Hnrnpa1, Heterogeneous nuclear ribonucleoprotein A1, Mus musculus (entries 1 to 297 of 595)

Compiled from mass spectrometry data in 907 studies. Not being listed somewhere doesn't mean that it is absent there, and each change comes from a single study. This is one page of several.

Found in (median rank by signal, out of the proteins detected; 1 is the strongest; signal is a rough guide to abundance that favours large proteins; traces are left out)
  retinal progenitor cells | #15 of 4700 (1 study)
  CGR8 cells | #17 of 6000 (1 study)
  somites | #23 of 7500 (1 study)
  kidney medullary cells | #18 of 4200 (1 study)
  posterior presomitic mesoderm | #24 of 7400 (1 study)
  anterior presomitic mesoderm | #25 of 7500 (1 study)
  small cell lung cancer cells | #23 of 5700 (1 study)
  head | #27 of 5800 (1 study)
  activated CD4+ T cells | #26 of 4600 (2 studies, 22 to 31)
  hepatoma cells | #37 of 8600 (1 study)
  Neuro-2a cells | #29 of 5200 (4 studies, 6 to 42)
  blood progenitor cells | #40 of 8300 (1 study)
  LSK hematopoietic stem and progenitor cells | #19 of 1500 (1 study)
  mini-oocytes | #40 of 6000 (1 study)
  cortical GFP-negative cells | #33 of 3900 (2 studies, 28 to 38)
  cortical neurons (Mus musculus with West Nile virus) | #39 of 4800 (1 study)
  mIMCD-3 cells | #40 of 5100 (2 studies, 29 to 52)
  neocortex | #41 of 5100 (1 study)
  pre-B cells | #32 of 3000 (2 studies, 24 to 39)
  iKras PDAC cells | #42 of 5100 (1 study)
  neuroblastoma tumor | #56 of 8200 (2 studies, 49 to 63)
  cortical cultures | #34 of 2700 (2 studies, 10 to 57)
  MEF cells | #47 of 5100 (1 study)
  MutuDC cells | #54 of 6400 (1 study)
  cancer-associated fibroblasts | #58 of 5500 (1 study)
  spermatocytes | #66 of 7000 (1 study)
  ovary | #66 of 6900 (2 studies, 39 to 94)
  neural stem cells | #48 of 3600 (4 studies, 32 to 250)
  activated B cells | #74 of 7800 (2 studies, 72 to 77)
  pancreatic epithelial cells | #63 of 5400 (1 study)
  pluripotent stem cells | #72 of 7000 (1 study)
  cortical cultures (Mus musculus with Human alphaherpesvirus 1) | #56 of 4100 (1 study)
  neural progenitor cells | #43 of 2400 (3 studies, 15 to 60)
  primary myoblasts | #63 of 5000 (2 studies, 32 to 94)
  bone marrow pro/pre-B cells | #58 of 4200 (1 study)
  inhibitory forebrain neurons | #57 of 3800 (1 study)
  cortical neurons | #66 of 4900 (9 studies, middle half 30 to 110)
  LM3 cells | #72 of 5800 (1 study)
  AML cells | #71 of 5600 (1 study)
  Ba/F3 cells | #67 of 4900 (3 studies, 51 to 71)
  tail tendon | #47 of 2300 (1 study)
  immortalized bone marrow-derived macrophages | #64 of 4300 (4 studies, 34 to 150)
  cortical projection neurons | #37 of 1400 (1 study)
  Y1 cells | #58 of 3400 (1 study)
  CLU177 cells | #65 of 4100 (1 study)
  activated T cells | #50 of 2300 (1 study)
  Pfa1 embryonic fibroblasts | #47 of 1900 (1 study)
  gastruloids | #77 of 5000 (1 study)
  embryonic stem cells | #76 of 4900 (26 studies, middle half 61 to 150)
  B cells | #85 of 6000 (3 studies, 68 to 190)
  spinal cord stem cell cultures | #77 of 4900 (1 study)
  forebrain excitatory neurons | #76 of 4700 (1 study)
  muscle satellite cells | #62 of 2700 (1 study)
  EpH4 cells | #51 of 1800 (1 study)
  induced regulatory T cells | #74 of 3800 (1 study)
  immortalized macrophages | #72 of 3400 (2 studies, 36 to 110)
  BMA3.1A7 cells | #91 of 5500 (1 study)
  E0771 cells | #95 of 6000 (1 study)
  primary neurons | #88 of 5000 (2 studies, 66 to 110)
  TtT/GF cells | #56 of 2000 (1 study)
  CT26 cells | #60 of 2100 (1 study)
  tenocytes | #100 of 6200 (1 study)
  bone marrow stromal cells | #38 of 800 (1 study)
  NIH-3T3 cells | #86 of 4100 (10 studies, middle half 62 to 110)
  spleen B cells | #100 of 5900 (2 studies, 79 to 130)
  CD8+ T cells | #110 of 6500 (15 studies, middle half 59 to 170)
  thymus | #120 of 7800 (3 studies, 91 to 130)
  osteoclasts | #82 of 3400 (1 study)
  lung tumor-derived cells | #60 of 1800 (1 study)
  BV-2 cells | #110 of 6000 (5 studies, 45 to 230)
  intestinal organoids | #97 of 4600 (3 studies, 58 to 180)
  cytotoxic T cells | #120 of 6600 (5 studies, 85 to 160)
  leukemia stem cells | #120 of 6100 (2 studies, 110 to 120)
  AML12 cells | #96 of 4100 (3 studies, 64 to 390)
  rod photoreceptors | #49 of 1100 (1 study)
  preCFU-E bone marrow progenitors | #100 of 4400 (1 study)
  microglia | #120 of 5600 (10 studies, middle half 68 to 180)
  embryonic fibroblasts | #110 of 4800 (26 studies, middle half 67 to 220)
  J774A.1 cells | #87 of 3200 (2 studies, 42 to 130)
  bone marrow monocytes | #100 of 4100 (1 study)
  hippocampal neurons | #130 of 7300 (2 studies, 130 to 140)
  CD4+ T cells | #120 of 6100 (9 studies, middle half 97 to 240)
  embryonic cerebral cortex | #130 of 6200 (2 studies, 81 to 170)
  bone marrow inflammatory monocytes | #130 of 6700 (1 study)
  pancreatic cancer cells | #140 of 7100 (1 study)
  marginal zone B cells | #120 of 4900 (1 study)
  splenic marginal zone B cells | #120 of 4900 (1 study)
  Hepa 1-6 cells | #130 of 6100 (2 studies, 73 to 190)
  C2C12 cells | #130 of 6100 (2 studies, 100 to 160)
  blastocyst | #110 of 4200 (5 studies, 28 to 140)
  IMG microglial cells | #150 of 7700 (2 studies, 91 to 220)
  cortical thymic epithelial cells | #95 of 2900 (1 study)
  preMegE bone marrow progenitors | #110 of 4200 (1 study)
  cone photoreceptors | #59 of 1100 (1 study)
  lineage-negative bone marrow cells | #120 of 4000 (1 study)
  fetal liver HSPCs | #110 of 3800 (1 study)
  NCU10K cells | #110 of 3600 (1 study)
  MIN6 cells | #140 of 5600 (2 studies, 66 to 210)
  muscle stem cells | #140 of 5900 (2 studies, 45 to 240)
  colon crypt stem cells | #75 of 1600 (1 study)
  pericytes | #140 of 5000 (1 study)
  cardiac outflow tract | #160 of 6200 (1 study)
  pancreatic cancer organoids | #140 of 5100 (1 study)
  lymph node T cells | #170 of 7000 (1 study)
  lung adenocarcinoma cells | #160 of 5500 (1 study)
  spermatogonia | #160 of 5900 (2 studies, 39 to 280)
  hematopoietic stem cells | #82 of 1500 (3 studies, 64 to 140)
  natural killer cells | #140 of 4600 (1 study)
  neural retina | #170 of 6200 (2 studies, 91 to 250)
  γδT17 cells | #170 of 6100 (1 study)
  Pfa1 cells | #140 of 4100 (1 study)
  RIL-175 cells | #98 of 1900 (1 study)
  hematopoietic progenitor cells | #180 of 6600 (1 study)
  glomerular endothelial cells | #140 of 4000 (1 study)
  spleen | #180 of 6100 (13 studies, middle half 100 to 220)
  podocytes | #180 of 5500 (2 studies, 130 to 220)
  large intestine | #200 of 7300 (1 study)
  back skin | #140 of 3600 (1 study)
  lymph node fibroblastic reticular cells | #120 of 2800 (1 study)
  pancreatic beta cells | #120 of 2700 (2 studies, 79 to 170)
  activated splenocytes | #170 of 5000 (1 study)
  retina | #150 of 3800 (14 studies, middle half 110 to 260)
  naive CD4+ T cells | #150 of 3500 (4 studies, 96 to 280)
  liver endothelial cells | #160 of 4100 (1 study)
  olfactory bulb | #150 of 3600 (3 studies, 62 to 4200)
  calvarial osteoblasts | #180 of 4800 (1 study)
  Th2 cells | #220 of 7200 (2 studies, 98 to 340)
  skin fibroblasts | #190 of 5400 (1 study)
  fibroblasts | #210 of 6400 (2 studies, 88 to 320)
  mammary tumor cells | #140 of 2800 (2 studies, 60 to 210)
  T-cell blasts | #170 of 4100 (1 study)
  abscess interface (Mus musculus with Staphylococcus aureus) | #120 of 2200 (1 study)
  colon (Mus musculus with Citrobacter rodentium) | #180 of 4700 (1 study)
  RAW264.7 cells | #170 of 3800 (6 studies, 110 to 310)
  Hoxb8-FL cells | #140 of 2600 (1 study)
  cortico-hippocampal neurons | #170 of 3800 (1 study)
  midbrain | #200 of 5100 (1 study)
  spinal cord macrophages | #260 of 8400 (1 study)
  colon tuft cells | #83 of 830 (1 study)
  spinal cord neural stem cells | #210 of 5400 (1 study)
  renal proximal tubule cells | #140 of 2000 (1 study)
  Th17 cells | #200 of 4600 (2 studies, 110 to 300)
  spleen T cells | #180 of 3300 (1 study)
  NSC-34 cells | #240 of 6300 (1 study)
  cerebral microvessels | #150 of 2300 (1 study)
  MC3T3 cells | #68 of 480 (1 study)
  dorsal root ganglion | #280 of 7900 (3 studies, 200 to 2700)
  colon absorptive progenitor cells | #130 of 1600 (1 study)
  bone marrow neutrophils | #200 of 4000 (3 studies, 120 to 410)
  intestinal epithelial cells | #270 of 7300 (1 study)
  astrocytes | #260 of 6800 (2 studies, 88 to 440)
  forearm bone | #260 of 6400 (1 study)
  macrophages | #240 of 5500 (2 studies)
  mesangial cells | #190 of 3500 (1 study)
  paw skin | #270 of 6900 (2 studies, 250 to 300)
  kidney abscess (Mus musculus with Staphylococcus aureus) | #150 of 2100 (1 study)
  suprachiasmatic nucleus | #130 of 1500 (1 study)
  T cells | #240 of 5100 (4 studies, 71 to 310)
  small intestine | #240 of 5200 (3 studies, 160 to 340)
  granulosa cells | #190 of 3200 (1 study)
  cultured microglia | #290 of 7000 (1 study)
  colon secretory progenitor cells | #120 of 1100 (1 study)
  blood myeloid cells | #270 of 6000 (1 study)
  hippocampal graft (Homo sapiens with Mus musculus) | #320 of 7600 (1 study)
  brain endothelial cells | #200 of 3100 (7 studies, 160 to 470)
  Renca cells | #110 of 920 (1 study)
  bEnd.3 cells | #270 of 5300 (2 studies, 230 to 320)
  ML-1 cells | #320 of 7000 (1 study)
  dentate gyrus granule cell layer | #230 of 3700 (1 study)
  naive CD8+ T cells | #260 of 4700 (2 studies, 100 to 420)
  splenic CD4+ T cells | #160 of 1700 (1 study)
  mixed forebrain culture | #220 of 3300 (1 study)
  MH22a cells | #310 of 6300 (1 study)
  peritoneal macrophages | #330 of 6800 (1 study)
  peritoneal exudate cells | #280 of 4700 (1 study)
  pelvis | #320 of 6100 (1 study)
  LLC cells | #300 of 5500 (1 study)
  Hoxb8 progenitor cells | #280 of 4800 (1 study)
  kidney glomerulus | #380 of 8800 (1 study)
  brainstem | #290 of 5000 (2 studies, 180 to 400)
  C2C12 myotubes | #250 of 3700 (4 studies, 160 to 350)
  dorsal root ganglion macrophages | #180 of 1900 (1 study)
  cecum | #270 of 4200 (1 study)
  oocytes and preimplantation embryos | #220 of 2600 (1 study)
  cochlea | #150 of 1300 (1 study)
  stomach | #380 of 7700 (3 studies, 230 to 820)
  morula | #220 of 2400 (4 studies, 110 to 280)
  hippocampal CA pyramidal cell layer | #280 of 3800 (1 study)
  splenic red pulp macrophages | #360 of 6400 (1 study)
  reprogrammed hepatocytes | #280 of 3800 (1 study)
  gonadal adipose tissue | #370 of 6400 (1 study)
  embryo head | #390 of 7400 (1 study)
  forepaw | #270 of 3500 (1 study)
  Paneth cells | #320 of 4600 (1 study)
  lung fibroblasts | #400 of 7100 (1 study)
  C2C12 myoblasts | #200 of 1700 (1 study)
  frontal cortex | #260 of 2800 (2 studies, 200 to 310)
  femur | #300 of 3700 (2 studies, 260 to 330)
  colon enterocytes | #190 of 1500 (1 study)
  pulmonary artery smooth muscle cells | #230 of 2200 (1 study)
  B16 cells | #370 of 5600 (1 study)
  lung endothelial cells | #150 of 900 (1 study)
  lung tumor | #350 of 5000 (2 studies, 51 to 660)
  distal colon | #390 of 6000 (1 study)
  Paneth cells (Mus musculus with Salmonella enterica) | #340 of 4600 (1 study)
  monocytic MDSCs | #220 of 1900 (1 study)
  cultured hippocampal neurons | #350 of 4400 (1 study)
  small intestine epithelium | #340 of 4200 (2 studies, 230 to 460)
  calvaria | #360 of 4600 (1 study)
  bone marrow | #280 of 2600 (5 studies, 110 to 390)
  glomeruli | #540 of 9700 (1 study)
  proximal colon | #420 of 5900 (1 study)
  testis | #430 of 5900 (7 studies, 71 to 2000)
  glomerulus | #370 of 4200 (5 studies, 280 to 650)
  visceral adipose tissue | #460 of 6300 (2 studies, 76 to 850)
  pancreatic islets | #440 of 5700 (6 studies, 250 to 800)
  sciatic nerve | #430 of 5500 (6 studies, 280 to 820)
  PMJ2-R cells | #110 of 370 (1 study)
  intestinal dendritic cells | #140 of 580 (1 study)
  cerebellum | #350 of 3500 (12 studies, middle half 250 to 620)
  liver sinusoidal endothelial cells | #500 of 6500 (1 study)
  J774A.1 cells (Mus musculus with Mycobacterium smegmatis) | #130 of 430 (1 study)
  GT1-7 cells | #380 of 3700 (1 study)
  mast cells | #510 of 6600 (1 study)
  striatum | #430 of 4600 (10 studies, middle half 330 to 580)
  colon epithelium (Mus musculus with Citrobacter rodentium) | #500 of 6300 (1 study)
  right atrium | #470 of 5500 (2 studies, 380 to 560)
  cardiac endothelial cells | #290 of 2100 (1 study)
  hypothalamus | #360 of 3300 (9 studies, middle half 320 to 500)
  myeloid-derived suppressor cells | #120 of 340 (1 study)
  circle of Willis | #410 of 4000 (1 study)
  lung neutrophils | #410 of 4000 (2 studies, 390 to 430)
  skin | #340 of 2600 (4 studies, 180 to 750)
  B16-F10 cells | #560 of 7400 (1 study)
  oocytes | #300 of 2000 (9 studies, middle half 150 to 480)
  intestine | #520 of 6000 (4 studies, 390 to 1000)
  round spermatids | #520 of 6100 (2 studies, 460 to 590)
  bone marrow-derived macrophages | #400 of 3600 (13 studies, middle half 250 to 460)
  left atrium | #490 of 5300 (2 studies, 360 to 620)
  gonadal white adipocytes | #590 of 7600 (1 study)
  subcutaneous adipose tissue | #530 of 6200 (2 studies, 86 to 980)
  lens | #370 of 3100 (2 studies, 200 to 550)
  cecal submucosal edema | #310 of 2100 (1 study)
  RAW264.7 cells (Mus musculus with Streptococcus suis) | #360 of 2800 (1 study)
  cerebral cortex | #460 of 4400 (16 studies, middle half 380 to 560)
  motor cortex | #310 of 2100 (1 study)
  lung | #500 of 5000 (22 studies, middle half 260 to 640)
  MPC3 cells | #350 of 2500 (1 study)
  peritoneal mast cells | #480 of 4700 (1 study)
  brain | #470 of 4400 (45 studies, middle half 360 to 650)
  forebrain | #490 of 4700 (2 studies, 300 to 680)
  germinal vesicle oocytes | #440 of 3800 (2 studies, 340 to 540)
  jejunum | #480 of 4500 (4 studies, 90 to 1300)
  kidney (Mus musculus with Mouse kidney parvovirus) | #330 of 2100 (1 study)
  alveolar macrophages | #460 of 4000 (1 study)
  hepatocellular carcinoma tumor | #240 of 1100 (1 study)
  hippocampus | #470 of 4000 (47 studies, middle half 360 to 850)
  diaphragm | #590 of 6100 (1 study)
  pancreas | #390 of 2700 (5 studies, 320 to 680)
  skeletal muscle endothelial cells | #220 of 810 (1 study)
  8-cell embryo | #340 of 1900 (4 studies, 300 to 420)
  Hoxb8-derived neutrophils | #490 of 3900 (1 study)
  ileum | #320 of 1600 (3 studies, 260 to 510)
  full-grown oocytes | #450 of 3200 (2 studies, 160 to 740)
  colonic mucus | #310 of 1500 (1 study)
  epididymal white adipose tissue | #550 of 4600 (4 studies, 340 to 850)
  blood basophils | #490 of 3700 (1 study)
  colon epithelial cells | #560 of 4700 (5 studies, 180 to 800)
  MII oocytes | #510 of 3800 (4 studies, 420 to 1200)
  KP-1 cells | #500 of 3600 (1 study)
  Hoxb8-derived macrophages | #550 of 4300 (1 study)
  colon | #490 of 3300 (12 studies, middle half 410 to 560)
  thoracic aorta | #560 of 4400 (2 studies, 520 to 600)
  heart endothelial cells | #240 of 820 (1 study)
  nucleus pulposus | #550 of 4300 (1 study)
  peripheral nerve | #460 of 2900 (1 study)
  adipose tissue | #700 of 6500 (1 study)
  cortex | #440 of 2500 (5 studies, 340 to 3200)
  hippocampal slice culture | #380 of 1800 (1 study)
  ileum (Mus musculus with Schistosoma mansoni) | #290 of 1100 (1 study)
  liver-recruited macrophages | #640 of 4600 (1 study)
  late 2-cell embryo | #680 of 5200 (2 studies, 570 to 800)
  aortic root | #470 of 2400 (1 study)
  bone marrow-derived macrophages (Mus musculus with Mycobacterium avium) | #440 of 2100 (1 study)
  preosteoclasts | #720 of 5600 (1 study)
  KPK cells | #600 of 3700 (1 study)
  superior mesenteric artery | #490 of 2400 (1 study)
  4-cell embryo | #430 of 1700 (4 studies, 420 to 540)
  2-cell embryo | #450 of 1800 (2 studies, 380 to 520)
  bone marrow-derived dendritic cells | #570 of 2900 (2 studies, 500 to 640)
  kidney | #760 of 5100 (27 studies, middle half 520 to 1000)
  blood plasma | #320 of 850 (3 studies, 220 to 830)
  cortical astrocytes | #670 of 3900 (2 studies, 110 to 1200)
  medial prefrontal cortex | #540 of 2400 (1 study)
  alveolar type 2 cells | #680 of 3700 (1 study)
  cornea | #330 of 880 (1 study)
  soleus muscle | #740 of 4200 (7 studies, 390 to 1200)